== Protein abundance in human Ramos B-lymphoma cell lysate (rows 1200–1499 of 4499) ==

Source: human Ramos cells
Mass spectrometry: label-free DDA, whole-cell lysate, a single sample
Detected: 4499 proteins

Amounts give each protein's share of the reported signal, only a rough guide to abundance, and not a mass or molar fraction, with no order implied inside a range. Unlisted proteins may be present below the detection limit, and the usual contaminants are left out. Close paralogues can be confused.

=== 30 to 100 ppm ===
Acetyl-CoA carboxylase 1 (ACACA); Glycogen debranching enzyme (AGL); Alkyldihydroxyacetonephosphate synthase, peroxisomal (AGPS); AP-1 complex subunit gamma-1 (AP1G1); AP-1 complex subunit mu-1 (AP1M1); AP-2 complex subunit mu (AP2M1); Methylthioribulose-1-phosphate dehydratase (APIP); DNA dC->dU-editing enzyme APOBEC-3C (APOBEC3C); Rho guanine nucleotide exchange factor 1 (ARHGEF1); Rho guanine nucleotide exchange factor 6 (ARHGEF6); Damage-control phosphatase ARMT1 (ARMT1); Actin-related protein 2/3 complex subunit 1A (ARPC1A); Probable bifunctional dTTP/UTP pyrophosphatase/methyltransferase protein (ASMTL); ATPase family AAA domain-containing protein 3A (ATAD3A); Cysteine protease ATG4B (ATG4B); Sodium/potassium-transporting ATPase subunit beta-3 (ATP1B3); V-type proton ATPase subunit C 1 (ATP6V1C1); Brain acid soluble protein 1 (BASP1); Bcl-2-associated transcription factor 1 (BCLAF1); Basigin (BSG); Tyrosine-protein kinase BTK (BTK); eIF5-mimic protein 1 (BZW2); Uncharacterized protein C11orf98 (C11orf98); Calcium-binding protein 39 (CAB39); Calcium/calmodulin-dependent protein kinase type IV (CAMK4); Core-binding factor subunit beta (CBFB); Coiled-coil domain-containing protein 124 (CCDC124); B-cell antigen receptor complex-associated protein alpha chain (CD79A).
Parafibromin (CDC73); Cyclin-dependent kinase 11A (CDK11A); Cyclin-dependent kinase 5 (CDK5); Calcium homeostasis endoplasmic reticulum protein (CHERP); Charged multivesicular body protein 4b (CHMP4B); Charged multivesicular body protein 5 (CHMP5); Anamorsin (CIAPIN1); Calponin-2 (CNN2); Bifunctional coenzyme A synthase (COASY); Cordon-bleu protein-like 1 (COBLL1); Catechol O-methyltransferase (COMT); COP9 signalosome complex subunit 5 (COPS5); COP9 signalosome complex subunit 6 (COPS6); COP9 signalosome complex subunit 8 (COPS8); Coatomer subunit zeta-1 (COPZ1); Cytochrome c oxidase subunit 4 isoform 1, mitochondrial (COX4I1); Cytochrome c oxidase subunit 6B1 (COX6B1); Cleavage and polyadenylation specificity factor subunit 3 (CPSF3); Cleavage and polyadenylation specificity factor subunit 7 (CPSF7); Cleavage stimulation factor subunit 2 (CSTF2); Cleavage stimulation factor subunit 3 (CSTF3); Dipeptidyl peptidase 1 (CTSC); Cathepsin S (CTSS); Cullin-2 (CUL2); Cullin-4B (CUL4B); CWF19-like protein 1 (CWF19L1); Probable ATP-dependent RNA helicase DDX23 (DDX23); Deoxyribose-phosphate aldolase (DERA).
DnaJ homolog subfamily A member 3, mitochondrial (DNAJA3); Dynamin-1-like protein (DNM1L); 5-hydroxymethyl-dUMP N-hydrolase (DNPH1); Diphthine methyl ester synthase (DPH5); Cytoplasmic dynein 1 light intermediate chain 1 (DYNC1LI1); EF-hand domain-containing protein D2 (EFHD2); Translation initiation factor eIF2B subunit delta (EIF2B4); Protein 4.1 (EPB41); Exosome complex component RRP4 (EXOSC2); Exosome complex component RRP45 (EXOSC9); FAS-associated factor 1 (FAF1); Constitutive coactivator of PPAR-gamma-like protein 1 (FAM120A); Protein FAM98B (FAM98B); Peptidyl-prolyl cis-trans isomerase FKBP11 (FKBP11); Protein flightless-1 homolog (FLII); Formin-binding protein 1 (FNBP1); Protein FRG1 (FRG1); GDP-L-fucose synthase (GFUS); Gamma-glutamyl hydrolase (GGH); DNA replication complex GINS protein PSF2 (GINS2); Glia maturation factor beta (GMFB); Guanine nucleotide-binding protein-like 1 (GNL1); Guanine nucleotide-binding protein-like 3 (GNL3); Golgi reassembly-stacking protein 2 (GORASP2); GRB2-related adapter protein (GRAP); Glutathione synthetase (GSS); Maleylacetoacetate isomerase (GSTZ1); General transcription factor IIF subunit 2 (GTF2F2).
Hepatoma-derived growth factor-related protein 2 (HDGFL2); Haloacid dehalogenase-like hydrolase domain-containing 5 (HDHD5); Vigilin (HDLBP); Hexokinase-2 (HK2); Signal peptide peptidase (HM13); High mobility group protein HMG-I/HMG-Y (HMGA1); High mobility group protein B3 (HMGB3); Hyaluronan mediated motility receptor (HMMR); Peroxisomal multifunctional enzyme type 2 (HSD17B4); Hsp70-binding protein 1 (HSPBP1); 17S U2 SnRNP complex component HTATSF1 (HTATSF1); Isoamyl acetate-hydrolyzing esterase 1 homolog (IAH1); Isocitrate dehydrogenase [NADP], mitochondrial (IDH2); Inhibitor of nuclear factor kappa-B kinase subunit beta (IKBKB); Integrin-linked kinase-associated serine/threonine phosphatase 2C (ILKAP); MICOS complex subunit MIC60 (IMMT); Inositol 1,4,5-triphosphate receptor associated 2 (IRAG2); Isochorismatase domain-containing protein 1 (ISOC1); Isochorismatase domain-containing protein 2 (ISOC2); Inosine triphosphate pyrophosphatase (ITPA); Kinesin-like protein KIF11 (KIF11); Kinesin-like protein KIF2A (KIF2A); Kinesin light chain 1 (KLC1); Importin subunit alpha-3 (KPNA4); Importin subunit alpha-7 (KPNA6); Kynurenine--oxoglutarate transaminase 3 (KYAT3); Glutathione S-transferase LANCL1 (LANCL1); Delta(14)-sterol reductase LBR (LBR).
Tyrosine-protein kinase Lck (LCK); Mitochondrial proton/calcium exchanger protein (LETM1); Protein LLP homolog (LLPH); Protein LSM14 homolog A (LSM14A); Lanosterol synthase (LSS); Mitotic spindle assembly checkpoint protein MAD2A (MAD2L1); Mitogen-activated protein kinase 1 (MAPK1); Methylcrotonoyl-CoA carboxylase subunit alpha, mitochondrial (MCCC1); Myocyte-specific enhancer factor 2B (MEF2B); 7SK snRNA methylphosphate capping enzyme (MEPCE); Double-strand break repair protein MRE11 (MRE11); Large ribosomal subunit protein uL1m (MRPL1); Large ribosomal subunit protein uL13m (MRPL13); Large ribosomal subunit protein uL15m (MRPL15); Large ribosomal subunit protein bL21m (MRPL21); Large ribosomal subunit protein mL45 (MRPL45); Small ribosomal subunit protein uS17m (MRPS17); Small ribosomal subunit protein mS23 (MRPS23); Small ribosomal subunit protein mS25 (MRPS25); Small ribosomal subunit protein mS27 (MRPS27); Small ribosomal subunit protein mS31 (MRPS31); Small ribosomal subunit protein mS35 (MRPS35); RNA-binding protein Musashi homolog 2 (MSI2); Cytochrome c oxidase subunit 2 (MT-CO2); Myosin-10 (MYH10); Unconventional myosin-Ig (MYO1G); Condensin complex subunit 3 (NCAPG); BOS complex subunit NCLN (NCLN).
NADH dehydrogenase [ubiquinone] flavoprotein 1, mitochondrial (NDUFV1); NADH dehydrogenase [ubiquinone] flavoprotein 2, mitochondrial (NDUFV2); Negative elongation factor A (NELFA); NFU1 iron-sulfur cluster scaffold homolog, mitochondrial (NFU1); H/ACA ribonucleoprotein complex subunit 2 (NHP2); MKI67 FHA domain-interacting nucleolar phosphoprotein (NIFK); Neurolysin, mitochondrial (NLN); NAD(P) transhydrogenase, mitochondrial (NNT); Nucleolar protein 6 (NOL6); Nucleolar and coiled-body phosphoprotein 1 (NOLC1); Nucleolar protein 16 (NOP16); Nuclear protein localization protein 4 homolog (NPLOC4); Ribosome biogenesis protein NSA2 homolog (NSA2); Vesicle-fusing ATPase (NSF); Nucleobindin-1 (NUCB1); FMR1-interacting protein NUFIP2 (NUFIP2); Nuclear pore complex protein Nup50 (NUP50); Nuclear pore glycoprotein p62 (NUP62); Nuclear pore complex protein Nup93 (NUP93); tRNA N6-adenosine threonylcarbamoyltransferase (OSGEP); Deubiquitinase OTUD6B (OTUD6B); PALM2-AKAP2 fusion protein (PALM2AKAP2); Poly(rC)-binding protein 3 (PCBP3); Programmed cell death protein 10 (PDCD10); Programmed cell death protein 4 (PDCD4); Programmed cell death protein 6 (PDCD6); Pyruvate dehydrogenase protein X component, mitochondrial (PDHX); Sister chromatid cohesion protein PDS5 homolog A (PDS5A).
Pyridoxal kinase (PDXK); Pescadillo homolog (PES1); Phosphoglucomutase-1 (PGM1); Phosphoacetylglucosamine mutase (PGM3); Presequence protease, mitochondrial (PITRM1); Serine/threonine-protein kinase N1 (PKN1); Pleiotropic regulator 1 (PLRG1); Pinin (PNN); Polymerase delta-interacting protein 2 (POLDIP2); DNA-directed RNA polymerase II subunit RPB2 (POLR2B); DNA-directed RNA polymerase II subunit RPB4 (POLR2D); DNA-directed RNA polymerase II subunit RPB7 (POLR2G); Inorganic pyrophosphatase 2, mitochondrial (PPA2); Peptidyl-prolyl cis-trans isomerase-like 1 (PPIL1); Protein phosphatase methylesterase 1 (PPME1); Protein phosphatase inhibitor 2 (PPP1R2); Nuclear inhibitor of protein phosphatase 1 (PPP1R8); Serine/threonine-protein phosphatase 4 catalytic subunit (PPP4C); Serine/threonine-protein phosphatase 4 regulatory subunit 2 (PPP4R2); Serine/threonine-protein phosphatase 6 catalytic subunit (PPP6C); Serine/threonine-protein phosphatase 6 regulatory subunit 3 (PPP6R3); DNA primase large subunit (PRIM2); cAMP-dependent protein kinase catalytic subunit alpha (PRKACA); cAMP-dependent protein kinase type II-alpha regulatory subunit (PRKAR2A); Interferon-inducible double-stranded RNA-dependent protein kinase activator A (PRKRA); Pre-mRNA-processing factor 40 homolog A (PRPF40A); Ribose-phosphate pyrophosphokinase 2 (PRPS2); Phosphoribosyl pyrophosphate synthase-associated protein 1 (PRPSAP1).
Phosphoribosyl pyrophosphate synthase-associated protein 2 (PRPSAP2); Protein PRRC2A (PRRC2A); Protein PRRC2C (PRRC2C); 26S proteasome non-ATPase regulatory subunit 10 (PSMD10); Polypyrimidine tract-binding protein 3 (PTBP3); Pseudouridylate synthase 1 homolog (PUS1); Pseudouridylate synthase 7 homolog (PUS7); Periodic tryptophan protein 1 homolog (PWP1); Partner of Y14 and mago (PYM1); Glutamyl-tRNA(Gln) amidotransferase subunit A, mitochondrial (QRSL1); Ras-related protein Rab-10 (RAB10); Ras-related protein Rab-21 (RAB21); Ras-related protein Rab-8A (RAB8A); Double-strand-break repair protein rad21 homolog (RAD21); UV excision repair protein RAD23 homolog A (RAD23A); DNA repair protein RAD50 (RAD50); Ras-related protein Rap-1b (RAP1B); Rap1 GTPase-GDP dissociation stimulator 1 (RAP1GDS1); RNA-binding protein 12 (RBM12); RNA-binding protein 28 (RBM28); RNA-binding protein 42 (RBM42); E3 ubiquitin-protein ligase RBX1 (RBX1); Replication factor C subunit 5 (RFC5); Raftlin (RFTN1); Rho-related GTP-binding protein RhoG (RHOG); Regulator of microtubule dynamics protein 1 (RMDN1); Ribonuclease H2 subunit B (RNASEH2B); Ribonuclease H2 subunit C (RNASEH2C).
Aminopeptidase B (RNPEP); Replication protein A 32 kDa subunit (RPA2); RNA polymerase II-associated protein 3 (RPAP3); Ribosome production factor 2 homolog (RPF2); Ribosomal protein S6 kinase alpha-3 (RPS6KA3); Ribosomal RNA processing protein 1 homolog B (RRP1B); Lysine-specific demethylase RSBN1L (RSBN1L); Ras suppressor protein 1 (RSU1); Histone deacetylase complex subunit SAP18 (SAP18); SAP30-binding protein (SAP30BP); U4/U6.U5 tri-snRNP-associated protein 1 (SART1); SAM and SH3 domain-containing protein 3 (SASH3); Ribosome maturation protein SBDS (SBDS); Sec1 family domain-containing protein 1 (SCFD1); SEC23-interacting protein (SEC23IP); Protein transport protein Sec24D (SEC24D); Semaphorin-4A (SEMA4A); Septin-1 (SEPTIN1); ADP/ATP translocase 3 (SLC25A6); Large neutral amino acids transporter small subunit 1 (SLC7A5); SAFB-like transcription modulator (SLTM); Mothers against decapentaplegic homolog 2 (SMAD2); Small acidic protein (SMAP); SWI/SNF-related matrix-associated actin-dependent regulator of chromatin subfamily A member 4 (SMARCA4); SWI/SNF-related matrix-associated actin-dependent regulator of chromatin subfamily B member 1 (SMARCB1); SNW domain-containing protein 1 (SNW1); Sorting nexin-1 (SNX1); Sorting nexin-2 (SNX2).
Protein SON (SON); Sorbitol dehydrogenase (SORD); Signal recognition particle subunit SRP68 (SRP68); SRSF protein kinase 1 (SRPK1); Signal recognition particle receptor subunit alpha (SRPRA); Signal recognition particle receptor subunit beta (SRPRB); RNA polymerase II subunit A C-terminal domain phosphatase SSU72 (SSU72); Double-stranded RNA-binding protein Staufen homolog 1 (STAU1); Syntaxin-binding protein 6 (STXBP6); Transcription elongation factor SPT6 (SUPT6H); Telomeric repeat-binding factor 2-interacting protein 1 (TERF2IP); Transcription factor A, mitochondrial (TFAM); THO complex subunit 2 (THOC2); THO complex subunit 6 (THOC6); Mitochondrial import inner membrane translocase subunit Tim13 (TIMM13); Transmembrane 9 superfamily member 4 (TM9SF4); Transmembrane emp24 domain-containing protein 9 (TMED9); Mitochondrial import receptor subunit TOM22 homolog (TOMM22); Mitochondrial import receptor subunit TOM70 (TOMM70); EKC/KEOPS complex subunit TP53RK (TP53RK); Trafficking protein particle complex subunit 3 (TRAPPC3); tRNA (adenine(58)-N(1))-methyltransferase non-catalytic subunit TRM6 (TRMT6); Tubulin gamma-1 chain (TUBG1); Twinfilin-2 (TWF2); Alpha-taxilin (TXLNA); Ubiquitin-like modifier-activating enzyme 5 (UBA5); Ubiquitin-conjugating enzyme E2 C (UBE2C); Ubiquitin-conjugating enzyme E2 G1 (UBE2G1).
Ubiquitin-conjugating enzyme E2 K (UBE2K); (E3-independent) E2 ubiquitin-conjugating enzyme (UBE2O); Ubiquitin-protein ligase E3A (UBE3A); Putative E3 ubiquitin-protein ligase UBR7 (UBR7); UBX domain-containing protein 7 (UBXN7); UDP-glucose 6-dehydrogenase (UGDH); E3 ubiquitin-protein ligase UHRF1 (UHRF1); Uridine 5'-monophosphate synthase (UMPS); Uroporphyrinogen decarboxylase (UROD); General vesicular transport factor p115 (USO1); Ubiquitin carboxyl-terminal hydrolase 7 (USP7); Vacuolar protein sorting-associated protein 29 (VPS29); Serine/threonine-protein kinase VRK1 (VRK1); Actin nucleation-promoting factor WAS (WAS); Ribosome biogenesis protein WDR12 (WDR12); tRNA (guanine-N(7)-)-methyltransferase non-catalytic subunit WDR4 (WDR4); Pre-mRNA-splicing regulator WTAP (WTAP); Tyrosine--tRNA ligase, mitochondrial (YARS2); Zinc finger CCCH-type antiviral protein 1 (ZC3HAV1); Zinc finger Ran-binding domain-containing protein 2 (ZRANB2).